# Protein content of adult mouse visual cortex after scrambled control LNA injection (group D) [1-309 of 4641]

Visual cortex was taken from adult mice injected intracortically with a scrambled LNA oligonucleotide. This is the control for an antagomir against miR-29a, a microRNA that rises with age and restrains visual cortical plasticity. 'D' is one of two experimental subgroups designated by the study, which examined ocular dominance plasticity.

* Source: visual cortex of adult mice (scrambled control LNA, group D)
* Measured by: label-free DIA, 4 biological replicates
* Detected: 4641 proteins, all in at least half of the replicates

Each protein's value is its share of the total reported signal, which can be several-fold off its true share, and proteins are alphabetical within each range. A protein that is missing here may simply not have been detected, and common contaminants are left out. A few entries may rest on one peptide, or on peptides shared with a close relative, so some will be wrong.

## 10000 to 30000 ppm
gene_name,protein_id,protein
Ckb,Q04447,Creatine kinase B-type
Mbp,P04370,Myelin basic protein
Tuba4a,P68368,Tubulin alpha-4A chain
Tubb2a,Q7TMM9,Tubulin beta-2A chain
Tubb4b,P68372,Tubulin beta-4B chain

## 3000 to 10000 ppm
gene,accession,description
Aldoa,P05064,Fructose-bisphosphate aldolase A
Ap1b1,O35643,AP-1 complex subunit beta-1
Atp1a2,Q6PIE5,Sodium/potassium-transporting ATPase subunit alpha-2
Atp1b1,P14094,Sodium/potassium-transporting ATPase subunit beta-1
Atp5f1a,Q03265,"ATP synthase F(1) complex subunit alpha, mitochondrial"
Atp5f1b,P56480,"ATP synthase F(1) complex catalytic subunit beta, mitochondrial"
Basp1,Q91XV3,Brain acid soluble protein 1
Calm1,P62204,Calmodulin
Camk2a,P11798,Calcium/calmodulin-dependent protein kinase type II subunit alpha
Camk2b,P28652,Calcium/calmodulin-dependent protein kinase type II subunit beta
Dpysl2,O08553,Dihydropyrimidinase-related protein 2
Dpysl3,Q62188,Dihydropyrimidinase-related protein 3
Eno1,P17182,Alpha-enolase
Gapdh,P16858,Glyceraldehyde-3-phosphate dehydrogenase
Gnao1,P18872,Guanine nucleotide-binding protein G(o) subunit alpha
Got2,P05202,"Aspartate aminotransferase, mitochondrial"
H2ac25/Hist1h2af/H2ac12/…,Q8BFU2,Histone H2A type 3
H2bc7/H2bc3/H2bc12/…,P10853,Histone H2B type 1-F/J/L
H4c1,P62806,Histone H4
Hba,P01942,Hemoglobin subunit alpha
Hbb-b1,P02088,Hemoglobin subunit beta-1
Mdh1,P14152,"Malate dehydrogenase, cytoplasmic"
Mdh2,P08249,"Malate dehydrogenase, mitochondrial"
Pgk1,P09411,Phosphoglycerate kinase 1
Pkm,P52480,Pyruvate kinase PKM
Plp1,P60202,Myelin proteolipid protein
Ppia,P17742,Peptidyl-prolyl cis-trans isomerase A
Rps27a,P62983,Ubiquitin-ribosomal protein eS31 fusion protein
Slc25a4,P48962,ADP/ATP translocase 1
Slc25a5,P51881,ADP/ATP translocase 2
Stxbp1,O08599,Syntaxin-binding protein 1
Tuba1a,P68369,Tubulin alpha-1A chain
Tubb4a,Q9D6F9,Tubulin beta-4A chain
Tubb5,P99024,Tubulin beta-5 chain
Tubb6,Q922F4,Tubulin beta-6 chain
Ywhag,P61982,14-3-3 protein gamma
Ywhaz,P63101,14-3-3 protein zeta/delta

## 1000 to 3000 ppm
gene,accession,name
Aco1,P28271,Cytoplasmic aconitate hydratase
Aco2,Q99KI0,"Aconitate hydratase, mitochondrial"
Acot7,Q91V12,Cytosolic acyl coenzyme A thioester hydrolase
Aldoc,P05063,Fructose-bisphosphate aldolase C
Amph,Q7TQF7,Amphiphysin
Arf1,P84078,ADP-ribosylation factor 1
Arpc4,P59999,Actin-related protein 2/3 complex subunit 4
Atp1a1,Q8VDN2,Sodium/potassium-transporting ATPase subunit alpha-1
Atp1a3,Q6PIC6,Sodium/potassium-transporting ATPase subunit alpha-3
Atp5f1d,Q9D3D9,"ATP synthase F(1) complex subunit delta, mitochondrial"
Atp5mf,P56135,"ATP synthase F(0) complex subunit f, mitochondrial"
Atp5pd,Q9DCX2,"ATP synthase peripheral stalk subunit d, mitochondrial"
Atp5pf,P97450,"ATP synthase peripheral stalk subunit F6, mitochondrial"
Atp5po,Q9DB20,"ATP synthase peripheral stalk subunit OSCP, mitochondrial"
Atp6v1a,P50516,V-type proton ATPase catalytic subunit A
Atp6v1b2,P62814,"V-type proton ATPase subunit B, brain isoform"
Cfl1,P18760,Cofilin-1
Cfl2,P45591,Cofilin-2
Cibar2,Q3V2J0,CBY1-interacting BAR domain-containing protein 2
Ckmt1,P30275,"Creatine kinase U-type, mitochondrial"
Cltc,Q68FD5,Clathrin heavy chain 1
Cnp,P16330,"2',3'-cyclic-nucleotide 3'-phosphodiesterase"
Coq6,Q8R1S0,"Ubiquinone biosynthesis monooxygenase COQ6, mitochondrial"
Cox4i1,P19783,"Cytochrome c oxidase subunit 4 isoform 1, mitochondrial"
Cox5a,P12787,"Cytochrome c oxidase subunit 5A, mitochondrial"
Cox5b,P19536,"Cytochrome c oxidase subunit 5B, mitochondrial"
Cox6b1,P56391,Cytochrome c oxidase subunit 6B1
Cox6c,Q9CPQ1,Cytochrome c oxidase subunit 6C
Crmp1,P97427,Dihydropyrimidinase-related protein 1
Cs,Q9CZU6,"Citrate synthase, mitochondrial"
Cyc1,Q9D0M3,"Cytochrome c1, heme protein, mitochondrial"
Cycs,P62897,"Cytochrome c, somatic"
Dlat,Q8BMF4,"Dihydrolipoyllysine-residue acetyltransferase component of pyruvate dehydrogenase complex, mitochondrial"
Dld,O08749,"Dihydrolipoyl dehydrogenase, mitochondrial"
Dnm1,P39053,Dynamin-1
Dnm3,Q8BZ98,Dynamin-3
Dock9,Q8BIK4,Dedicator of cytokinesis protein 9
Eef1a2,P62631,Elongation factor 1-alpha 2
Eno2,P17183,Gamma-enolase
Gdi1,P50396,Rab GDP dissociation inhibitor alpha
Glud1,P26443,"Glutamate dehydrogenase 1, mitochondrial"
Glul,P15105,Glutamine synthetase
Gmps,Q3THK7,GMP synthase [glutamine-hydrolyzing]
Gnb1,P62874,Guanine nucleotide-binding protein G(I)/G(S)/G(T) subunit beta-1
Got1,P05201,"Aspartate aminotransferase, cytoplasmic"
Gpi,P06745,Glucose-6-phosphate isomerase
Gpm6a,P35802,Neuronal membrane glycoprotein M6-a
Gstm1,P10649,Glutathione S-transferase Mu 1
Gstm7,Q80W21,Glutathione S-transferase Mu 7
H1-2,P15864,Histone H1.2
H1-4,P43274,Histone H1.4
H3c1,P68433,Histone H3.1
Hbb-y,P02104,Hemoglobin subunit epsilon-Y2
Hk1,P17710,Hexokinase-1
Hk2,O08528,Hexokinase-2
Hnrnpa2b1,O88569,Heterogeneous nuclear ribonucleoproteins A2/B1
Hnrnpk,P61979,Heterogeneous nuclear ribonucleoprotein K
Hsp90ab1,P11499,Heat shock protein HSP 90-beta
Hspa8,P63017,Heat shock cognate 71 kDa protein
Hspe1,Q64433,"10 kDa heat shock protein, mitochondrial"
Idh3a,Q9D6R2,"Isocitrate dehydrogenase [NAD] subunit alpha, mitochondrial"
Kbtbd3,Q8BHI4,Kelch repeat and BTB domain-containing protein 3
Ldha,P06151,L-lactate dehydrogenase A chain
Ldhb,P16125,L-lactate dehydrogenase B chain
Mal2,Q8BI08,Protein MAL2
Map1a,Q9QYR6,Microtubule-associated protein 1A
Map2,P20357,Microtubule-associated protein 2
Map6,Q7TSJ2,Microtubule-associated protein 6
Mapt,P10637,Microtubule-associated protein tau
Mog,Q61885,Myelin-oligodendrocyte glycoprotein
Mtco2,P00405,Cytochrome c oxidase subunit 2
Ncdn,Q9Z0E0,Neurochondrin
Ndrg2,Q9QYG0,Protein NDRG2
Ndufa4,Q62425,Cytochrome c oxidase subunit NDUFA4
Ndufs1,Q91VD9,"NADH-ubiquinone oxidoreductase 75 kDa subunit, mitochondrial"
Nefm,P08553,Neurofilament medium polypeptide
Nme2,Q01768,Nucleoside diphosphate kinase B
Nptn,P97300,Neuroplastin
Nrgn,P60761,Neurogranin
Nsf,P46460,Vesicle-fusing ATPase
Nudt3,Q9JI46,Diphosphoinositol polyphosphate phosphohydrolase 1
Pdha1,P35486,"Pyruvate dehydrogenase E1 component subunit alpha, somatic form, mitochondrial"
Pdhb,Q9D051,"Pyruvate dehydrogenase E1 component subunit beta, mitochondrial"
Pebp1,P70296,Phosphatidylethanolamine-binding protein 1
Pfn2,Q9JJV2,Profilin-2
Pgam1,Q9DBJ1,Phosphoglycerate mutase 1
Ppp2ca,P63330,Serine/threonine-protein phosphatase 2A catalytic subunit alpha isoform
Ppp3ca,P63328,Protein phosphatase 3 catalytic subunit alpha
Ppp3cb,P48453,Serine/threonine-protein phosphatase 2B catalytic subunit beta isoform
Ppp3r1,Q63810,Calcineurin subunit B type 1
Prdx2,Q61171,Peroxiredoxin-2
Prdx5,P99029,"Peroxiredoxin-5, mitochondrial"
Prdx6,O08709,Peroxiredoxin-6
Rac1,P63001,Ras-related C3 botulinum toxin substrate 1
Ran,P62827,GTP-binding nuclear protein Ran
Septin7,O55131,Septin-7
Sh3gl1,Q62419,Endophilin-A2
Sirpa,P97797,Tyrosine-protein phosphatase non-receptor type substrate 1
Slc1a2,P43006,Excitatory amino acid transporter 2
Slc1a3,P56564,Excitatory amino acid transporter 1
Slc25a11,Q9CR62,Mitochondrial 2-oxoglutarate/malate carrier protein
Slc25a3,Q8VEM8,Solute carrier family 25 member 3
Snap25,P60879,Synaptosomal-associated protein 25
Sncb,Q91ZZ3,Beta-synuclein
Sod1,P08228,Superoxide dismutase [Cu-Zn]
Stmn1,P54227,Stathmin
Stx1b,P61264,Syntaxin-1B
Syn1,O88935,Synapsin-1
Syn2,Q64332,Synapsin-2
Syngr1,O55100,Synaptogyrin-1
Syngr3,Q8R191,Synaptogyrin-3
Syp,Q62277,Synaptophysin
Syt1,P46096,Synaptotagmin-1
Thy1,P01831,Thy-1 membrane glycoprotein
Tpd52l2,Q9CYZ2,Tumor protein D54
Tpi1,P17751,Triosephosphate isomerase
Trappc3,O55013,Trafficking protein particle complex subunit 3
Tubb3,Q9ERD7,Tubulin beta-3 chain
Uchl1,Q9R0P9,Ubiquitin carboxyl-terminal hydrolase isozyme L1
Vamp2,P63044,Vesicle-associated membrane protein 2
Vdac1,Q60932,Non-selective voltage-gated ion channel VDAC1
Vdac2,Q60930,Non-selective voltage-gated ion channel VDAC2
Vsnl1,P62761,Visinin-like protein 1
Ywhab,Q9CQV8,14-3-3 protein beta/alpha
Ywhae,P62259,14-3-3 protein epsilon
Ywhah,P68510,14-3-3 protein eta

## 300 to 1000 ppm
symbol,accession,protein
Abat,P61922,"4-aminobutyrate aminotransferase, mitochondrial"
Acat1,Q8QZT1,"Acetyl-CoA acetyltransferase, mitochondrial"
Actn1,Q7TPR4,Alpha-actinin-1
Ak1,Q9R0Y5,Adenylate kinase isoenzyme 1
Alb,P07724,Albumin
Aldh2,P47738,"Aldehyde dehydrogenase, mitochondrial"
Anxa5,P48036,Annexin A5
Ap2a1,P17426,AP-2 complex subunit alpha-1
Ap2b1,Q9DBG3,AP-2 complex subunit beta
Ap2m1,P84091,AP-2 complex subunit mu
Arhgdia,Q99PT1,Rho GDP-dissociation inhibitor 1
Arpc1a,Q9R0Q6,Actin-related protein 2/3 complex subunit 1A
Atp1b2,P14231,Sodium/potassium-transporting ATPase subunit beta-2
Atp2a2,O55143,Sarcoplasmic/endoplasmic reticulum calcium ATPase 2
Atp2b1,G5E829,Plasma membrane calcium-transporting ATPase 1
Atp2b2,Q9R0K7,Plasma membrane calcium-transporting ATPase 2
Atp5f1c,Q91VR2,"ATP synthase F(1) complex subunit gamma, mitochondrial"
Atp5me,Q06185,"ATP synthase F(0) complex subunit e, mitochondrial"
Atp5mg,Q9CPQ8,"ATP synthase F(0) complex subunit g, mitochondrial"
Atp5pb,Q9CQQ7,"ATP synthase peripheral stalk subunit b, mitochondrial"
Atp6v0a1,Q9Z1G4,V-type proton ATPase 116 kDa subunit a 1
Atp6v0d1,P51863,V-type proton ATPase subunit d 1
Atp6v1e1,P50518,V-type proton ATPase subunit E 1
Bicd1,Q8BR07,Protein bicaudal D homolog 1
Bin1,O08539,Myc box-dependent-interacting protein 1
Ca2,P00920,Carbonic anhydrase 2
Cadm2,Q8BLQ9,Cell adhesion molecule 2
Calb1,P12658,Calbindin
Calr,P14211,Calreticulin
Capza2,P47754,F-actin-capping protein subunit alpha-2
Clta,O08585,Clathrin light chain A
Cntn1,P12960,Contactin-1
Coro1a,O89053,Coronin-1A
Ctbp1,O88712,C-terminal-binding protein 1
Ctsr,Q9JIA9,Cathepsin R
Dars1,Q922B2,"Aspartate--tRNA ligase, cytoplasmic"
Ddt,O35215,D-dopachrome decarboxylase
Dlg4,Q62108,Disks large homolog 4
Dlst,Q9D2G2,"Dihydrolipoyllysine-residue succinyltransferase component of 2-oxoglutarate dehydrogenase complex, mitochondrial"
Eef1a1,P10126,Elongation factor 1-alpha 1
Fgfr1op2,Q9CRA9,FGFR1 oncogene partner 2 homolog
Fh,P97807,"Fumarate hydratase, mitochondrial"
Fkbp1a,P26883,Peptidyl-prolyl cis-trans isomerase FKBP1A
Fry,E9Q8I9,Protein furry homolog
Fscn1,Q61553,Fascin
Fxyd7,P59648,FXYD domain-containing ion transport regulator 7
Gda,Q9R111,Guanine deaminase
Gdi2,Q61598,Rab GDP dissociation inhibitor beta
Gng2,P63213,Guanine nucleotide-binding protein G(I)/G(S)/G(O) subunit gamma-2
Gstm5,P48774,Glutathione S-transferase Mu 5
Gstp1,P19157,Glutathione S-transferase P 1
Hnrnpa3,Q8BG05,Heterogeneous nuclear ribonucleoprotein A3
Hpca,P84075,Neuron-specific calcium-binding protein hippocalcin
Hpcal4,Q8BGZ1,Hippocalcin-like protein 4
Hsp90aa1,P07901,Heat shock protein HSP 90-alpha
Hspa12a,Q8K0U4,Heat shock 70 kDa protein 12A
Hspa4,Q61316,Heat shock 70 kDa protein 4
Hspa9,P38647,"Stress-70 protein, mitochondrial"
Hspd1,P63038,"60 kDa heat shock protein, mitochondrial"
Ina,P46660,Alpha-internexin
Lasp1,Q61792,LIM and SH3 domain protein 1
Map1b,P14873,Microtubule-associated protein 1B
Marcks,P26645,Myristoylated alanine-rich C-kinase substrate
Mif,P34884,Macrophage migration inhibitory factor
Mpp2,Q9WV34,MAGUK p55 subfamily member 2
Mtres1,Q9CQF4,Mitochondrial transcription rescue factor 1
Myo5a,Q99104,Unconventional myosin-Va
Napa,Q9DB05,Alpha-soluble NSF attachment protein
Napg,Q9CWZ7,Gamma-soluble NSF attachment protein
Ndufa13,Q9ERS2,NADH dehydrogenase [ubiquinone] 1 alpha subcomplex subunit 13
Ndufb10,Q9DCS9,NADH dehydrogenase [ubiquinone] 1 beta subcomplex subunit 10
Ndufb5,Q9CQH3,"NADH dehydrogenase [ubiquinone] 1 beta subcomplex subunit 5, mitochondrial"
Ndufs2,Q91WD5,"NADH dehydrogenase [ubiquinone] iron-sulfur protein 2, mitochondrial"
Ndufs3,Q9DCT2,"NADH dehydrogenase [ubiquinone] iron-sulfur protein 3, mitochondrial"
Ndufs8,Q8K3J1,"NADH dehydrogenase [ubiquinone] iron-sulfur protein 8, mitochondrial"
Ndufv1,Q91YT0,"NADH dehydrogenase [ubiquinone] flavoprotein 1, mitochondrial"
Ndufv2,Q9D6J6,"NADH dehydrogenase [ubiquinone] flavoprotein 2, mitochondrial"
Nefl,P08551,Neurofilament light polypeptide
Nfasc,Q810U3,Neurofascin
Nipsnap2,O55126,Protein NipSnap homolog 2
Ntm,Q99PJ0,Neurotrimin
Ogdh,Q60597,2-oxoglutarate dehydrogenase complex component E1
Omg,Q63912,Oligodendrocyte-myelin glycoprotein
Oxct1,Q9D0K2,"Succinyl-CoA:3-ketoacid coenzyme A transferase 1, mitochondrial"
Pacsin1,Q61644,Protein kinase C and casein kinase substrate in neurons protein 1
Pafah1b2,Q61206,Platelet-activating factor acetylhydrolase IB subunit alpha2
Pde2a,Q922S4,"cGMP-dependent 3',5'-cyclic phosphodiesterase"
Pdia3,P27773,Protein disulfide-isomerase A3
Pfkm,P47857,"ATP-dependent 6-phosphofructokinase, muscle type"
Phf24,Q80TL4,PHD finger protein 24
Ppib,P24369,Peptidyl-prolyl cis-trans isomerase B
Ppp2r1a,Q76MZ3,Serine/threonine-protein phosphatase 2A 65 kDa regulatory subunit A alpha isoform
Prdx1,P35700,Peroxiredoxin-1
Prdx3,P20108,"Thioredoxin-dependent peroxide reductase, mitochondrial"
Psap,Q61207,Prosaposin
Pspc1,Q8R326,Paraspeckle component 1
Pygb,Q8CI94,"Glycogen phosphorylase, brain form"
Pygm,Q9WUB3,"Glycogen phosphorylase, muscle form"
Rab3a,P63011,Ras-related protein Rab-3A
Rab5a,Q9CQD1,Ras-related protein Rab-5A
Rab6b,P61294,Ras-related protein Rab-6B
Rab7a,P51150,Ras-related protein Rab-7a
Rabl3,Q9D4V7,Rab-like protein 3
Rgs17,Q9QZB0,Regulator of G-protein signaling 17
Rtn1,Q8K0T0,Reticulon-1
Rtn3,Q9ES97,Reticulon-3
Scrn1,Q9CZC8,Secernin-1
Sdha,Q8K2B3,"Succinate dehydrogenase [ubiquinone] flavoprotein subunit, mitochondrial"
Sdhb,Q9CQA3,"Succinate dehydrogenase [ubiquinone] iron-sulfur subunit, mitochondrial"
Sfxn3,Q91V61,Sideroflexin-3
Sh3gl2,Q62420,Endophilin-A1
Shank3,Q4ACU6,SH3 and multiple ankyrin repeat domains protein 3
Sirt2,Q8VDQ8,NAD-dependent protein deacetylase sirtuin-2
Slc17a7,Q3TXX4,Vesicular glutamate transporter 1
Slc25a12,Q8BH59,"Electrogenic aspartate/glutamate antiporter SLC25A12, mitochondrial"
Sod2,P09671,"Superoxide dismutase [Mn], mitochondrial"
Sptan1,P16546,"Spectrin alpha chain, non-erythrocytic 1"
Sptbn1,Q62261,"Spectrin beta chain, non-erythrocytic 1"
Stip1,Q60864,Stress-induced-phosphoprotein 1
Stx1a,O35526,Syntaxin-1A
Sucla2,Q9Z2I9,"Succinate--CoA ligase [ADP-forming] subunit beta, mitochondrial"
Sv2a,Q9JIS5,Synaptic vesicle glycoprotein 2A
Syt5,Q9R0N5,Synaptotagmin-5
Tagln3,Q9R1Q8,Transgelin-3
Tkt,P40142,Transketolase
Tnr,Q8BYI9,Tenascin-R
Tpm3,P21107,Tropomyosin alpha-3 chain
Tppp,Q7TQD2,Tubulin polymerization-promoting protein
Tubb2b,Q9CWF2,Tubulin beta-2B chain
Tufm,Q8BFR5,"Elongation factor Tu, mitochondrial"
Uba1,Q02053,Ubiquitin-like modifier-activating enzyme 1
Ube2v2,Q9D2M8,Ubiquitin-conjugating enzyme E2 variant 2
Uqcrb,Q9D855,Cytochrome b-c1 complex subunit 7
Uqcrc1,Q9CZ13,"Cytochrome b-c1 complex subunit 1, mitochondrial"
Uqcrc2,Q9DB77,"Cytochrome b-c1 complex subunit 2, mitochondrial"
Uqcrfs1,Q9CR68,"Cytochrome b-c1 complex subunit Rieske, mitochondrial"
Uqcrq,Q9CQ69,Cytochrome b-c1 complex subunit 8
Vcp,Q01853,Transitional endoplasmic reticulum ATPase
Vdac3,Q60931,Non-selective voltage-gated ion channel VDAC3
Wdr1,O88342,WD repeat-containing protein 1
Xrn1,P97789,5'-3' exoribonuclease 1

The most abundant proteins are tubulins, brain creatine kinase, calmodulin, glycolytic and mitochondrial enzymes, and the myelin proteins MBP and PLP1, a typical cortical profile. The neuronal surface glycoprotein THY1 and CaMKII subunits are also prominent. Hemoglobin reflects blood in the dissected tissue.